akap12b (A kinase (PRKA) anchor protein 12b), Danio rerio [F2Z4T4]

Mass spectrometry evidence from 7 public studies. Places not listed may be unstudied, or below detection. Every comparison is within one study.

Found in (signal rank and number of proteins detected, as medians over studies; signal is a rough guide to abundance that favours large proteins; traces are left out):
PAC2 cells [#320 of 6400 (1 study)]
eye [#460 of 2700 (1 study)]
atrium [#660 of 5300 (1 study)]
ventricle [#660 of 5000 (1 study)]
larval trunk [#890 of 5700 (1 study)]
endothelial cells [#530 of 2000 (1 study)]
embryo [#910 of 1500 (1 study)]
liver [#2000 of 5200 (1 study)]